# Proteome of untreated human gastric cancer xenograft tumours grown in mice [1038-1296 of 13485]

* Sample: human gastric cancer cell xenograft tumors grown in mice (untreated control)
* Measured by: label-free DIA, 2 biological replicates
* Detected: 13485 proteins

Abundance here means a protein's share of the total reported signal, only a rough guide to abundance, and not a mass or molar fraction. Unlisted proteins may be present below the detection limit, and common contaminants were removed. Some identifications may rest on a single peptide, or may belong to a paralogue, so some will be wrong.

symbol,accession,description,organism,abundance (ppm)
CCNDBP1,O95273,Cyclin-D1-binding protein 1,Homo sapiens,150
ECM1,Q16610,Extracellular matrix protein 1,Homo sapiens,150
Trim33,Q99PP7,E3 ubiquitin-protein ligase TRIM33,Mus musculus,150
SOAT1,P35610,Sterol O-acyltransferase 1,Homo sapiens,150
ARHGDIB,P52566,Rho GDP-dissociation inhibitor 2,Homo sapiens,150
HUWE1,Q7Z6Z7,E3 ubiquitin-protein ligase HUWE1,Homo sapiens,150
Myh8,P13542,Myosin-8,Mus musculus,150
REEP5,Q00765,Receptor expression-enhancing protein 5,Homo sapiens,150
LRRFIP2,Q9Y608,Leucine-rich repeat flightless-interacting protein 2,Homo sapiens,150
GBP2,P32456,Guanylate-binding protein 2,Homo sapiens,150
PNN,Q9H307,Pinin,Homo sapiens,150
IGF2BP3,O00425,Insulin-like growth factor 2 mRNA-binding protein 3,Homo sapiens,150
Anxa1,P10107,Annexin A1,Mus musculus,150
NOP58,Q9Y2X3,Nucleolar protein 58,Homo sapiens,150
Ctsd,P18242,Cathepsin D,Mus musculus,150
ATAD3A,Q9NVI7,ATPase family AAA domain-containing protein 3A,Homo sapiens,150
Cavin2,Q63918,Caveolae-associated protein 2,Mus musculus,150
FAF2,Q96CS3,FAS-associated factor 2,Homo sapiens,150
PAFAH1B1,P43034,Platelet-activating factor acetylhydrolase IB subunit beta,Homo sapiens,150
Lgals3,P16110,Galectin-3,Mus musculus,150
CLTA,P09496,Clathrin light chain A,Homo sapiens,150
PSMB7,Q99436,Proteasome subunit beta type-7,Homo sapiens,150
Vars1,Q9Z1Q9,Valine--tRNA ligase,Mus musculus,150
NUDT21,O43809,Cleavage and polyadenylation specificity factor subunit 5,Homo sapiens,150
SMARCA4,P51532,SWI/SNF-related matrix-associated actin-dependent regulator of chromatin subfamily A member 4,Homo sapiens,150
IMMT,Q16891,MICOS complex subunit MIC60,Homo sapiens,150
EIF2S2,P20042,Eukaryotic translation initiation factor 2 subunit 2,Homo sapiens,150
TRIM25,Q14258,E3 ubiquitin/ISG15 ligase TRIM25,Homo sapiens,150
FXR1,P51114,RNA-binding protein FXR1,Homo sapiens,150
H2-K1,P01902,"H-2 class I histocompatibility antigen, K-D alpha chain",Mus musculus,150
RALB,P11234,Ras-related protein Ral-B,Homo sapiens,150
Iqgap2,Q3UQ44,Ras GTPase-activating-like protein IQGAP2,Mus musculus,150
STX4,Q12846,Syntaxin-4,Homo sapiens,150
Slc4a1,P04919,Band 3 anion transport protein,Mus musculus,150
Mdh2,P08249,"Malate dehydrogenase, mitochondrial",Mus musculus,150
CCDC124,Q96CT7,Coiled-coil domain-containing protein 124,Homo sapiens,150
MT-ND1,P03886,NADH-ubiquinone oxidoreductase chain 1,Homo sapiens,150
VARS1,P26640,Valine--tRNA ligase,Homo sapiens,150
COL12A1,Q99715,Collagen alpha-1(XII) chain,Homo sapiens,150
COX6C,P09669,Cytochrome c oxidase subunit 6C,Homo sapiens,150
ESD,P10768,S-formylglutathione hydrolase,Homo sapiens,150
TNKS1BP1,Q9C0C2,182 kDa tankyrase-1-binding protein,Homo sapiens,150
SAFB,Q15424,Scaffold attachment factor B1,Homo sapiens,150
Cyfip1,Q7TMB8,Cytoplasmic FMR1-interacting protein 1,Mus musculus,150
COPE,O14579,Coatomer subunit epsilon,Homo sapiens,150
MMP14,P50281,Matrix metalloproteinase-14,Homo sapiens,150
TRIP10,Q15642,Cdc42-interacting protein 4,Homo sapiens,150
MYO1E,Q12965,Unconventional myosin-Ie,Homo sapiens,150
RANBP2,P49792,E3 SUMO-protein ligase RanBP2,Homo sapiens,150
RAB21,Q9UL25,Ras-related protein Rab-21,Homo sapiens,150
Rbm3,O89086,RNA-binding protein 3,Mus musculus,150
WDR6,Q9NNW5,tRNA (34-2'-O)-methyltransferase regulator WDR6,Homo sapiens,150
TPP2,P29144,Tripeptidyl-peptidase 2,Homo sapiens,150
VASP,P50552,Vasodilator-stimulated phosphoprotein,Homo sapiens,150
BLMH,Q13867,Bleomycin hydrolase,Homo sapiens,150
Gng12,Q9DAS9,Guanine nucleotide-binding protein G(I)/G(S)/G(O) subunit gamma-12,Mus musculus,150
REXO2,Q9Y3B8,"Oligoribonuclease, mitochondrial",Homo sapiens,150
Mrpl12,Q9DB15,Large ribosomal subunit protein bL12m,Mus musculus,150
UPF1,Q92900,Regulator of nonsense transcripts 1,Homo sapiens,150
STK39,Q9UEW8,STE20/SPS1-related proline-alanine-rich protein kinase,Homo sapiens,150
PLCG1,P19174,"1-phosphatidylinositol 4,5-bisphosphate phosphodiesterase gamma-1",Homo sapiens,150
BAZ1B,Q9UIG0,Tyrosine-protein kinase BAZ1B,Homo sapiens,150
USP24,Q9UPU5,Ubiquitin carboxyl-terminal hydrolase 24,Homo sapiens,150
PSIP1,O75475,PC4 and SFRS1-interacting protein,Homo sapiens,140
LRPPRC,P42704,"Leucine-rich PPR motif-containing protein, mitochondrial",Homo sapiens,140
PCYT1A,P49585,Choline-phosphate cytidylyltransferase A,Homo sapiens,140
APEH,P13798,Acylamino-acid-releasing enzyme,Homo sapiens,140
THRAP3,Q9Y2W1,Thyroid hormone receptor-associated protein 3,Homo sapiens,140
MAPK7,Q13164,Mitogen-activated protein kinase 7,Homo sapiens,140
HK2,P52789,Hexokinase-2,Homo sapiens,140
DST,Q03001,Dystonin,Homo sapiens,140
DIABLO,Q9NR28,Diablo IAP-binding mitochondrial protein,Homo sapiens,140
RANGAP1,P46060,Ran GTPase-activating protein 1,Homo sapiens,140
EIF2S1,P05198,Eukaryotic translation initiation factor 2 subunit 1,Homo sapiens,140
MPDU1,O75352,Mannose-P-dolichol utilization defect 1 protein,Homo sapiens,140
Orm1,Q60590,Alpha-1-acid glycoprotein 1,Mus musculus,140
EIF4E,P06730,Eukaryotic translation initiation factor 4E,Homo sapiens,140
BOP1,Q14137,Ribosome biogenesis protein BOP1,Homo sapiens,140
DDB1,Q16531,DNA damage-binding protein 1,Homo sapiens,140
NOC3L,Q8WTT2,Nucleolar complex protein 3 homolog,Homo sapiens,140
ATP5F1D,P30049,"ATP synthase F(1) complex subunit delta, mitochondrial",Homo sapiens,140
RAB11FIP1,Q6WKZ4,Rab11 family-interacting protein 1,Homo sapiens,140
PAK2,Q13177,Serine/threonine-protein kinase PAK 2,Homo sapiens,140
USP10,Q14694,Ubiquitin carboxyl-terminal hydrolase 10,Homo sapiens,140
Elob,P62869,Elongin-B,Mus musculus,140
ACAA2,P42765,"3-ketoacyl-CoA thiolase, mitochondrial",Homo sapiens,140
ANXA6,P08133,Annexin A6,Homo sapiens,140
Apcs,P12246,Serum amyloid P-component,Mus musculus,140
Fscn1,Q61553,Fascin,Mus musculus,140
Thbs2,Q03350,Thrombospondin-2,Mus musculus,140
SLC25A11,Q02978,Mitochondrial 2-oxoglutarate/malate carrier protein,Homo sapiens,140
SAMHD1,Q9Y3Z3,Deoxynucleoside triphosphate triphosphohydrolase SAMHD1,Homo sapiens,140
PTPA,Q15257,Serine/threonine-protein phosphatase 2A activator,Homo sapiens,140
DDX1,Q92499,ATP-dependent RNA helicase DDX1,Homo sapiens,140
MED19,A0JLT2,Mediator of RNA polymerase II transcription subunit 19,Homo sapiens,140
Scn2b,Q56A07,Sodium channel regulatory subunit beta-2,Mus musculus,140
AIMP1,Q12904,Aminoacyl tRNA synthase complex-interacting multifunctional protein 1,Homo sapiens,140
Marcks,P26645,Myristoylated alanine-rich C-kinase substrate,Mus musculus,140
KLC1,Q07866,Kinesin light chain 1,Homo sapiens,140
KIF4A,O95239,Chromosome-associated kinesin KIF4A,Homo sapiens,140
ABCD3,P28288,ATP-binding cassette sub-family D member 3,Homo sapiens,140
LIMA1,Q9UHB6,LIM domain and actin-binding protein 1,Homo sapiens,140
RSL1D1,O76021,Ribosomal L1 domain-containing protein 1,Homo sapiens,140
ECI2,O75521,Enoyl-CoA delta isomerase 2,Homo sapiens,140
NUP88,Q99567,Nuclear pore complex protein Nup88,Homo sapiens,140
PRPF8,Q6P2Q9,Pre-mRNA-processing-splicing factor 8,Homo sapiens,140
ATP5PD,O75947,"ATP synthase peripheral stalk subunit d, mitochondrial",Homo sapiens,140
SPTLC1,O15269,Serine palmitoyltransferase 1,Homo sapiens,140
IDH3A,P50213,"Isocitrate dehydrogenase [NAD] subunit alpha, mitochondrial",Homo sapiens,140
Ehd2,Q8BH64,EH domain-containing protein 2,Mus musculus,140
Col6a2,Q02788,Collagen alpha-2(VI) chain,Mus musculus,140
FAM3C,Q92520,Protein FAM3C,Homo sapiens,140
Nmt2,O70311,Glycylpeptide N-tetradecanoyltransferase 2,Mus musculus,140
Tpt1,P63028,Translationally-controlled tumor protein,Mus musculus,140
Pgk1,P09411,Phosphoglycerate kinase 1,Mus musculus,140
PTPN1,P18031,Tyrosine-protein phosphatase non-receptor type 1,Homo sapiens,140
VPS51,Q9UID3,Vacuolar protein sorting-associated protein 51 homolog,Homo sapiens,140
CLINT1,Q14677,Clathrin interactor 1,Homo sapiens,140
ARHGDIA,P52565,Rho GDP-dissociation inhibitor 1,Homo sapiens,140
SH3KBP1,Q96B97,SH3 domain-containing kinase-binding protein 1,Homo sapiens,140
TWF2,Q6IBS0,Twinfilin-2,Homo sapiens,140
Vtn,P29788,Vitronectin,Mus musculus,140
SUPT16H,Q9Y5B9,FACT complex subunit SPT16,Homo sapiens,140
ARL3,P36405,ADP-ribosylation factor-like protein 3,Homo sapiens,140
PLCB3,Q01970,"1-phosphatidylinositol 4,5-bisphosphate phosphodiesterase beta-3",Homo sapiens,140
MPDZ,O75970,Multiple PDZ domain protein,Homo sapiens,140
LSS,P48449,Lanosterol synthase,Homo sapiens,140
PSMD5,Q16401,26S proteasome non-ATPase regulatory subunit 5,Homo sapiens,140
PUM1,Q14671,Pumilio homolog 1,Homo sapiens,140
ETFB,P38117,Electron transfer flavoprotein subunit beta,Homo sapiens,140
USO1,O60763,General vesicular transport factor p115,Homo sapiens,140
Ogdh,Q60597,2-oxoglutarate dehydrogenase complex component E1,Mus musculus,140
RER1,O15258,Protein RER1,Homo sapiens,140
RPUSD3,Q6P087,Mitochondrial mRNA pseudouridine synthase RPUSD3,Homo sapiens,140
GCC2,Q8IWJ2,GRIP and coiled-coil domain-containing protein 2,Homo sapiens,140
Gmds,Q8K0C9,"GDP-mannose 4,6 dehydratase",Mus musculus,140
Rab11fip5,Q8R361,Rab11 family-interacting protein 5,Mus musculus,140
LRRC47,Q8N1G4,Leucine-rich repeat-containing protein 47,Homo sapiens,140
Gdi2,Q61598,Rab GDP dissociation inhibitor beta,Mus musculus,140
GMPS,P49915,GMP synthase [glutamine-hydrolyzing],Homo sapiens,140
RTRAF,Q9Y224,"RNA transcription, translation and transport factor protein",Homo sapiens,140
SHMT1,P34896,"Serine hydroxymethyltransferase, cytosolic",Homo sapiens,140
FYCO1,Q9BQS8,FYVE and coiled-coil domain-containing protein 1,Homo sapiens,140
DNAJC3,Q13217,DnaJ homolog subfamily C member 3,Homo sapiens,140
AASS,Q9UDR5,"Alpha-aminoadipic semialdehyde synthase, mitochondrial",Homo sapiens,140
RCC1,P18754,Regulator of chromosome condensation,Homo sapiens,140
ACTL6A,O96019,Actin-like protein 6A,Homo sapiens,140
SRP9,P49458,Signal recognition particle 9 kDa protein,Homo sapiens,140
Idh2,P54071,"Isocitrate dehydrogenase [NADP], mitochondrial",Mus musculus,140
PRPSAP1,Q14558,Phosphoribosyl pyrophosphate synthase-associated protein 1,Homo sapiens,140
MANF,P55145,Mesencephalic astrocyte-derived neurotrophic factor,Homo sapiens,130
CAT,P04040,Catalase,Homo sapiens,130
FDPS,P14324,Farnesyl pyrophosphate synthase,Homo sapiens,130
Slc25a4,P48962,ADP/ATP translocase 1,Mus musculus,130
DBNL,Q9UJU6,Drebrin-like protein,Homo sapiens,130
LARS1,Q9P2J5,"Leucine--tRNA ligase, cytoplasmic",Homo sapiens,130
ASCC1,Q8N9N2,Activating signal cointegrator 1 complex subunit 1,Homo sapiens,130
NOP56,O00567,Nucleolar protein 56,Homo sapiens,130
ACOT7,O00154,Cytosolic acyl coenzyme A thioester hydrolase,Homo sapiens,130
Cndp2,Q9D1A2,Cytosolic non-specific dipeptidase,Mus musculus,130
ARID1B,Q8NFD5,AT-rich interactive domain-containing protein 1B,Homo sapiens,130
RCN2,Q14257,Reticulocalbin-2,Homo sapiens,130
GART,P22102,Trifunctional purine biosynthetic protein adenosine-3,Homo sapiens,130
VPS18,Q9P253,Vacuolar protein sorting-associated protein 18 homolog,Homo sapiens,130
NSF,P46459,Vesicle-fusing ATPase,Homo sapiens,130
THYN1,Q9P016,Thymocyte nuclear protein 1,Homo sapiens,130
ESYT1,Q9BSJ8,Extended synaptotagmin-1,Homo sapiens,130
PRPF40A,O75400,Pre-mRNA-processing factor 40 homolog A,Homo sapiens,130
Mpp2,Q9WV34,MAGUK p55 subfamily member 2,Mus musculus,130
SAFB2,Q14151,Scaffold attachment factor B2,Homo sapiens,130
SLC25A1,P53007,"Tricarboxylate transport protein, mitochondrial",Homo sapiens,130
GPX4,P36969,Phospholipid hydroperoxide glutathione peroxidase GPX4,Homo sapiens,130
IMPA1,P29218,Inositol monophosphatase 1,Homo sapiens,130
SNX21,Q969T3,Sorting nexin-21,Homo sapiens,130
VAMP3,Q15836,Vesicle-associated membrane protein 3,Homo sapiens,130
LARP4,Q71RC2,La-related protein 4,Homo sapiens,130
SMC1A,Q14683,Structural maintenance of chromosomes protein 1A,Homo sapiens,130
VPS35L,Q7Z3J2,VPS35 endosomal protein-sorting factor-like,Homo sapiens,130
Serpinf2,Q61247,Alpha-2-antiplasmin,Mus musculus,130
Myo1f,P70248,Unconventional myosin-If,Mus musculus,130
EPRS1,P07814,Bifunctional glutamate/proline--tRNA ligase,Homo sapiens,130
OSBP,P22059,Oxysterol-binding protein 1,Homo sapiens,130
Dbi,P31786,Acyl-CoA-binding protein,Mus musculus,130
PDK3,Q15120,"[Pyruvate dehydrogenase (acetyl-transferring)] kinase isozyme 3, mitochondrial",Homo sapiens,130
Hmgb2,P30681,High mobility group protein B2,Mus musculus,130
CNP,P09543,"2',3'-cyclic-nucleotide 3'-phosphodiesterase",Homo sapiens,130
DLAT,P10515,"Dihydrolipoyllysine-residue acetyltransferase component of pyruvate dehydrogenase complex, mitochondrial",Homo sapiens,130
EHHADH,Q08426,Peroxisomal bifunctional enzyme,Homo sapiens,130
HERC2,O95714,E3 ubiquitin-protein ligase HERC2,Homo sapiens,130
ARL1,P40616,ADP-ribosylation factor-like protein 1,Homo sapiens,130
HARS1,P12081,"Histidine--tRNA ligase, cytoplasmic",Homo sapiens,130
Postn,Q62009,Periostin,Mus musculus,130
Sdha,Q8K2B3,"Succinate dehydrogenase [ubiquinone] flavoprotein subunit, mitochondrial",Mus musculus,130
APRT,P07741,Adenine phosphoribosyltransferase,Homo sapiens,130
Fabp4,P04117,"Fatty acid-binding protein, adipocyte",Mus musculus,130
MTAP,Q13126,S-methyl-5'-thioadenosine phosphorylase,Homo sapiens,130
RHOT1,Q8IXI2,Mitochondrial Rho GTPase 1,Homo sapiens,130
DDT,P30046,D-dopachrome decarboxylase,Homo sapiens,130
Mtco2,P00405,Cytochrome c oxidase subunit 2,Mus musculus,130
RBM39,Q14498,RNA-binding protein 39,Homo sapiens,130
CLPTM1,O96005,Putative lipid scramblase CLPTM1,Homo sapiens,130
FAM114A1,Q8IWE2,Protein NOXP20,Homo sapiens,130
MYBBP1A,Q9BQG0,Myb-binding protein 1A,Homo sapiens,130
Cstb,Q62426,Cystatin-B,Mus musculus,130
NOC4L,Q9BVI4,Nucleolar complex protein 4 homolog,Homo sapiens,130
EEF1A1/EEF1A1P5,P68104,Elongation factor 1-alpha 1,Homo sapiens,130
PFDN2,Q9UHV9,Prefoldin subunit 2,Homo sapiens,130
CEP41,Q9BYV8,Centrosomal protein of 41 kDa,Homo sapiens,130
RPA3,P35244,Replication protein A 14 kDa subunit,Homo sapiens,130
TASOR,Q9UK61,Protein TASOR,Homo sapiens,130
MRTO4,Q9UKD2,mRNA turnover protein 4 homolog,Homo sapiens,130
SFXN1,Q9H9B4,Sideroflexin-1,Homo sapiens,130
ERP44,Q9BS26,Endoplasmic reticulum resident protein 44,Homo sapiens,130
SRRT,Q9BXP5,Serrate RNA effector molecule homolog,Homo sapiens,130
RRS1,Q15050,Ribosome biogenesis regulatory protein homolog,Homo sapiens,130
CRYZ,Q08257,Quinone oxidoreductase,Homo sapiens,130
MCU,Q8NE86,"Calcium uniporter protein, mitochondrial",Homo sapiens,130
GMFB,P60983,Glia maturation factor beta,Homo sapiens,130
CHMP4B,Q9H444,Charged multivesicular body protein 4b,Homo sapiens,130
API5,Q9BZZ5,Apoptosis inhibitor 5,Homo sapiens,130
HACD3,Q9P035,Very-long-chain (3R)-3-hydroxyacyl-CoA dehydratase 3,Homo sapiens,130
Atp6v1a,P50516,V-type proton ATPase catalytic subunit A,Mus musculus,130
AKR1D1,P51857,Aldo-keto reductase family 1 member D1,Homo sapiens,130
CTBP1,Q13363,C-terminal-binding protein 1,Homo sapiens,130
HMOX2,P30519,Heme oxygenase 2,Homo sapiens,130
TRIM56,Q9BRZ2,E3 ubiquitin-protein ligase TRIM56,Homo sapiens,130
SUMF2,Q8NBJ7,Inactive C-alpha-formylglycine-generating enzyme 2,Homo sapiens,130
SRI,P30626,Sorcin,Homo sapiens,130
PDHB,P11177,"Pyruvate dehydrogenase E1 component subunit beta, mitochondrial",Homo sapiens,130
CD59,P13987,CD59 glycoprotein,Homo sapiens,130
RPA1,P27694,Replication protein A 70 kDa DNA-binding subunit,Homo sapiens,130
TECR,Q9NZ01,Very-long-chain enoyl-CoA reductase,Homo sapiens,130
YLPM1,P49750,YLP motif-containing protein 1,Homo sapiens,130
ZRANB2,O95218,Zinc finger Ran-binding domain-containing protein 2,Homo sapiens,130
ECPAS,Q5VYK3,Proteasome adapter and scaffold protein ECM29,Homo sapiens,130
Casp3,P70677,Caspase-3,Mus musculus,130
TOMM40,O96008,Mitochondrial import receptor subunit TOM40 homolog,Homo sapiens,130
GTF2I,P78347,General transcription factor II-I,Homo sapiens,130
TPR,P12270,Nucleoprotein TPR,Homo sapiens,130
EIF3F,O00303,Eukaryotic translation initiation factor 3 subunit F,Homo sapiens,130
UFD1,Q92890,Ubiquitin recognition factor in ER-associated degradation protein 1,Homo sapiens,130
DERL1,Q9BUN8,Derlin-1,Homo sapiens,130
SPAST,Q9UBP0,Spastin,Homo sapiens,130
MYH4,Q9Y623,Myosin-4,Homo sapiens,130
RBM14,Q96PK6,RNA-binding protein 14,Homo sapiens,130
MCM5,P33992,DNA replication licensing factor MCM5,Homo sapiens,120
GRHPR,Q9UBQ7,Glyoxylate reductase/hydroxypyruvate reductase,Homo sapiens,120
STX2,P32856,Syntaxin-2,Homo sapiens,120
SRP14,P37108,Signal recognition particle 14 kDa protein,Homo sapiens,120
UBR5,O95071,E3 ubiquitin-protein ligase UBR5,Homo sapiens,120
NAGK,Q9UJ70,N-acetyl-D-glucosamine kinase,Homo sapiens,120
ASPSCR1,Q9BZE9,Tether containing UBX domain for GLUT4,Homo sapiens,120
NOLC1,Q14978,Nucleolar and coiled-body phosphoprotein 1,Homo sapiens,120
ERAP1,Q9NZ08,Endoplasmic reticulum aminopeptidase 1,Homo sapiens,120
PABPC4,Q13310,Polyadenylate-binding protein 4,Homo sapiens,120
CRKL,P46109,Crk-like protein,Homo sapiens,120
TRA2A,Q13595,Transformer-2 protein homolog alpha,Homo sapiens,120
MAPK14,Q16539,Mitogen-activated protein kinase 14,Homo sapiens,120
TMF1,P82094,TATA element modulatory factor,Homo sapiens,120